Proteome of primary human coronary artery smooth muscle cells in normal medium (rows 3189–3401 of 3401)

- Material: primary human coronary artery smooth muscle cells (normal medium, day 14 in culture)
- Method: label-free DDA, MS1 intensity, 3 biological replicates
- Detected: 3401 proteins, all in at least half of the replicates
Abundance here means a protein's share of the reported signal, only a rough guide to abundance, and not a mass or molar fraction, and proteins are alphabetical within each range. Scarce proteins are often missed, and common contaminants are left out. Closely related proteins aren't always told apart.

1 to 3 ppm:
gene	description
A8K140	Autophagy-related protein 9
ALG3	Dol-P-Man:Man(5)GlcNAc(2)-PP-Dol alpha-1,3-mannosyltransferase
B2R928	Mitogen-activated protein kinase kinase kinase kinase
B3KN15	cDNA FLJ13198 fis, clone NT2RP3004454, highly similar to Heparan sulfate 2-O-sulfotransferase 1
BCAR1	Breast cancer anti-estrogen resistance protein 1
BUD31	Protein BUD31 homolog
COPG2	Coatomer subunit gamma-2
DCTPP1	dCTP pyrophosphatase 1
DNAJB6	DnaJ homolog subfamily B member 6
EDEM3	ER degradation-enhancing alpha-mannosidase-like protein 3
EIF2D	Eukaryotic translation initiation factor 2D
EXD2	Exonuclease 3'-5' domain-containing protein 2
FLJ20643	Uncharacterized protein
FLJ22555	Uncharacterized protein
FMNL2	Formin-like protein 2
FREM1	FRAS1-related extracellular matrix protein 1
HECTD3	E3 ubiquitin-protein ligase HECTD3
HEL-S-77p	Epididymis secretory sperm binding protein Li 77p
HTT	Huntingtin
HYPK	Huntingtin-interacting protein K
ITCH	E3 ubiquitin-protein ligase Itchy homolog
LARP7	La-related protein 7
LHPP	Phospholysine phosphohistidine inorganic pyrophosphate phosphatase
MRPL41	Large ribosomal subunit protein mL41
MSH6	DNA mismatch repair protein Msh6
NCAM1	Neural cell adhesion molecule 1
NDRG2	Protein NDRG2
NMD3	60S ribosomal export protein NMD3
NOSIP	Nitric oxide synthase-interacting protein
OAS3	2'-5'-oligoadenylate synthetase 3, 100kDa, isoform CRA_a
OBSL1	Obscurin-like protein 1
OLFML3	Olfactomedin-like 3, isoform CRA_b
PBX1	Pre-B-cell leukemia transcription factor 1
PEX19	Peroxisomal biogenesis factor 19 isoform 1
PPP1R13L	Protein phosphatase 1, regulatory (Inhibitor) subunit 13 like, isoform CRA_a
PPP4R2	Serine/threonine-protein phosphatase 4 regulatory subunit 2
RBM26	RNA-binding protein 26
SH3BP1	SH3 domain-binding protein 1
TBC1D2	TBC1 domain family member 2A
TBK1	Serine/threonine-protein kinase TBK1
TMF1	TATA element modulatory factor
TRIP12	E3 ubiquitin-protein ligase TRIP12
TXNIP	Thioredoxin interacting protein, isoform CRA_a
TXNL4A	Thioredoxin-like protein 4A
UBAP2	Ubiquitin-associated protein 2
UGGT2	UDP-glucose:glycoprotein glucosyltransferase 2
WTAP	Pre-mRNA-splicing regulator WTAP
ZC3H4	Zinc finger CCCH domain-containing protein 4

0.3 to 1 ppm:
gene_or_accession	protein
A0A140VJW8	Testicular tissue protein Li 195
A0A1U9X972	PRRC2A
A8K4M5	cDNA FLJ76043, highly similar to Homo sapiens cyclin T1 (CCNT1), mRNA
A8K6K9	Hepatocyte growth factor
A8K6T5	cDNA FLJ75144, highly similar to Homo sapiens ash2 (absent, small, or homeotic)-like (ASH2L), mRNA
A8K883	cDNA FLJ77590, highly similar to Homo sapiens leucine rich repeat containing 1, mRNA
A8K8X0	cDNA FLJ75187, highly similar to Homo sapiens nap1 P120
A8K984	Structural maintenance of chromosomes protein
A8K9U1	cDNA FLJ76468, highly similar to Homo sapiens cullin 7 (CUL7), mRNA
AF1Q	AF1Q protein
AGK	Acylglycerol kinase, mitochondrial
ANKLE2	Ankyrin repeat and LEM domain-containing protein 2
ANKRD44	Serine/threonine-protein phosphatase 6 regulatory ankyrin repeat subunit B
APIP	Methylthioribulose-1-phosphate dehydratase
ARFGEF1	ADP-ribosylation factor guanine nucleotide-exchange factor 1(Brefeldin A-inhibited), isoform CRA_a
ARHGAP29	ARHGAP29
B2RBM8	cDNA, FLJ95596, highly similar to Homo sapiens activity-dependent neuroprotector (ADNP), mRNA
B3KRJ9	cDNA FLJ34439 fis, clone HLUNG2001146, highly similar to Splicing factor, arginine/serine-rich 12
B3KUL5	Oxysterol-binding protein
B3KWQ6	cDNA FLJ43599 fis, clone SMINT2017781, highly similar to PERIPHERIN
B4DTK7	cDNA FLJ61387, highly similar to Homo sapiens conserved nuclear protein NHN1 (NHN1), mRNA
BCCIP	BRCA2 and CDKN1A-interacting protein
BOD1L1	Biorientation of chromosomes in cell division protein 1-like 1
BORCS6	BLOC-1-related complex subunit 6
C13orf1	Chromosome 13 open reading frame 1, isoform CRA_a
C17orf75	Protein Njmu-R1
CAMSAP2	Calmodulin-regulated spectrin-associated protein 2
CD2BP2	CD2 antigen (Cytoplasmic tail) binding protein 2, isoform CRA_a
CDH6	Cadherin-6
CDK11B	Cyclin-dependent kinase 11B
CFAP20	Cilia- and flagella-associated protein 20
CHLSN	Protein cholesin
CNOT10	CCR4-NOT transcription complex subunit 10
CNTFR	CNTFR isoform 3
COG4	Component of oligomeric golgi complex 4, isoform CRA_d
COG5	Conserved oligomeric Golgi complex subunit 5
DDX54	ATP-dependent RNA helicase DDX54
DICER1	Endoribonuclease Dicer
DKFZp686K18196	Uncharacterized protein DKFZp686K18196
DRAP1	Dr1-associated corepressor
EHHADH	Peroxisomal bifunctional enzyme
EPB41	Protein 4.1
EPHX2	Bifunctional epoxide hydrolase 2
F5H5P2	2-oxoisovalerate dehydrogenase subunit alpha
FREM2	FRAS1-related extracellular matrix protein 2
FRMD6	FERM domain-containing protein 6
GAK	Cyclin-G-associated kinase
GCA	Grancalcin
GCOM1	GRINL1A combined protein 15
GEMIN5	Gem-associated protein 5
GNE	UDP-N-acetylglucosamine-2-epimerase / N-acetylmannosamine kinase
GPKOW	G-patch domain and KOW motifs-containing protein
HAT1	Histone acetyltransferase type B catalytic subunit
hCG_1989366	HCG1989366, isoform CRA_a
HEL-S-298	Epididymis secretory protein Li 298
HTATIP2	Protein HTATIP2
IDS	Iduronate 2-sulfatase
IGF1R	Insulin-like growth factor 1 receptor
IL18	Interleukin-18
INMT	HCG2044801
IREB2	Iron-responsive element binding protein 2, isoform CRA_a
IRF2BPL	Probable E3 ubiquitin-protein ligase IRF2BPL
IRF3	Interferon regulatory factor 3, isoform CRA_a
ISY1	Pre-mRNA-splicing factor ISY1 homolog
ITGA4	Integrin alpha-4
ITGA6	Integrin alpha-6
JMJD6	Bifunctional arginine demethylase and lysyl-hydroxylase JMJD6
KDM1A	Lysine-specific histone demethylase 1A
KLHL22	Kelch-like protein 22
LAMA4	Laminin subunit alpha-4
LARP4B	La-related protein 4B
LAS1L	Ribosomal biogenesis protein LAS1L
LEO1	RNA polymerase-associated protein LEO1
LIN7A	Protein lin-7 homolog A
MCCC1	Methylcrotonoyl-CoA carboxylase 1 isoform 1
MCM2	DNA replication licensing factor MCM2
MCM6	DNA replication licensing factor MCM6
MCM7	DNA replication licensing factor MCM7
MRPL44	Large ribosomal subunit protein mL44
MTRR	Methionine synthase reductase
NDUFAF4	NADH dehydrogenase [ubiquinone] 1 alpha subcomplex assembly factor 4
NME4	Nucleoside diphosphate kinase
NOC4L	Nucleolar complex protein 4 homolog
NOL11	Nucleolar protein 11
NT5DC2	5'-nucleotidase domain-containing protein 2
NUBP1	Cytosolic Fe-S cluster assembly factor NUBP1
NUBPL	Iron-sulfur cluster transfer protein NUBPL
NUP188	Nucleoporin NUP188
OGFRL1	Opioid growth factor receptor-like protein 1
OTUD4	OTU domain-containing protein 4
OTULIN	Ubiquitin thioesterase otulin
PAG1	Phosphoprotein associated with glycosphingolipid-enriched microdomains 1
PARP14	Protein mono-ADP-ribosyltransferase PARP14
PDCL	Phosducin-like protein
PDS5B	Sister chromatid cohesion protein PDS5 homolog B
PHYHD1	Phytanoyl-CoA dioxygenase domain-containing protein 1
PITX2	Pituitary homeobox 2
PLRG1	Pleiotropic regulator 1
PNKP	Bifunctional polynucleotide phosphatase/kinase
POLR1D	DNA-directed RNA polymerases I and III subunit RPAC2
POLR2D	DNA-directed RNA polymerase II subunit RPB4
PPIG	Peptidyl-prolyl cis-trans isomerase G
PQBP1	Polyglutamine binding protein 1 isoform 1
PTPN13	Tyrosine-protein phosphatase non-receptor type 13
QRICH1	Glutamine-rich 1
RBM15	RNA-binding protein 15
RBP1	Retinol binding protein 1, cellular
RDH13	Retinol dehydrogenase 13
RFC1	Replication factor C subunit 1
RFC2	Replication factor C 2 isoform 1
RFC4	Replication factor C subunit 4
RIGI	Antiviral innate immune response receptor RIG-I
RNF25	E3 ubiquitin-protein ligase RNF25
RPP30	Ribonuclease P protein subunit p30
RRP8	Ribosomal RNA-processing protein 8
RTL1	Retrotransposon-like protein 1
SCFD2	Sec1 family domain-containing protein 2
SEC23B	Protein transport protein Sec23B
SHFL	Shiftless antiviral inhibitor of ribosomal frameshifting protein
SLC4A1AP	Kanadaptin
SMG8	Nonsense-mediated mRNA decay factor SMG8
SNX21	Sorting nexin-21
SSU72	RNA polymerase II subunit A C-terminal domain phosphatase SSU72
TAB2	TGF-beta-activated kinase 1 and MAP3K7-binding protein 2
TAOK1	TAO kinase 1, isoform CRA_a
TCEAL4	Transcription elongation factor A protein-like 4
TLE3	Transducin-like enhancer protein 3
TP53BP2	Apoptosis-stimulating of p53 protein 2
TPST1	Protein-tyrosine sulfotransferase
TRIP13	Pachytene checkpoint protein 2 homolog
TRMT1	tRNA (guanine(26)-N(2))-dimethyltransferase
TSC1-PDGFRB	TSC1-PDGFEB fusion protein
TUBGCP2	Gamma-tubulin complex component 2
UTP20	Small subunit processome component 20 homolog
UTP4	U3 small nucleolar RNA-associated protein 4 homolog
VPS37A	Vacuolar protein sorting-associated protein 37A
VPS52	Vacuolar protein sorting 52 (Yeast)
VTI1A	Vesicle transport through interaction with t-SNAREs homolog 1A
WBP11	WW domain binding protein 11, isoform CRA_a
WDR43	WD repeat-containing protein 43
WDR74	WD repeat-containing protein 74
XIAP	E3 ubiquitin-protein ligase XIAP
YES1	Tyrosine-protein kinase
YY1	Transcriptional repressor protein YY1
ZFYVE1	Zinc finger FYVE domain-containing protein 1
ZNF428	Zinc finger protein 428
ZNF598	E3 ubiquitin-protein ligase ZNF598
ZNRD2	Protein ZNRD2

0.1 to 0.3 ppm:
id	name
A8K5Y7	cDNA FLJ78655, highly similar to Homo sapiens exportin 5 (XPO5), mRNA
CENPV	Centromere protein V
DNM1	Dynamin-1
G8IFA7	p90
LLGL1	Lethal(2) giant larvae protein homolog 1
LTBP4	Latent-transforming growth factor beta-binding protein 4
PIK3R2	Phosphoinositide-3-kinase, regulatory subunit 2 (P85 beta), isoform CRA_a
PRKAR2B	cAMP-dependent protein kinase type II-beta regulatory subunit
PRRC2B	Protein PRRC2B
PTPRF	Receptor-type tyrosine-protein phosphatase F
RCOR1	REST corepressor 1
SAMD4B	Sterile alpha motif domain containing 4B, isoform CRA_c
SCG2	Secretogranin-2
SMARCA4	Transcription activator BRG1
SMARCC1	SWI/SNF related, matrix associated, actin dependent regulator of chromatin, subfamily c, member 1
TRIM24	Transcription intermediary factor 1-alpha
WDR3	WD repeat-containing protein 3